B4DPR2 (cDNA FLJ50830, highly similar to Serum albumin) in Homo sapiens

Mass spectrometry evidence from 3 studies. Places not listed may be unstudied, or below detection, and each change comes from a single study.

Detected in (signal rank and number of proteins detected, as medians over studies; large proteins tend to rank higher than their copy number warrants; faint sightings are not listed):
- mitral valve; no. 30 of 780 (1 study)
- breast milk; no. 60 of 460 (1 study)
- kidney perfusate; no. 160 of 310 (1 study)